PTK2 protein tyrosine kinase 2 in Equus caballus

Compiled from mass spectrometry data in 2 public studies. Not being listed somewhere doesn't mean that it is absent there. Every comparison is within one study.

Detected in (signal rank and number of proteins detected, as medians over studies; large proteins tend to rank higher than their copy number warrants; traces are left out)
common digital extensor tendon — #1900 of 3800 (1 study)
superficial digital flexor tendon — #2000 of 4600 (1 study)
deep digital flexor tendon — #2000 of 3900 (1 study)
right ventricle — #2300 of 4600 (1 study)
right atrium — #2400 of 4800 (1 study)
left ventricle — #2400 of 4500 (1 study)
left atrium — #2500 of 4500 (1 study)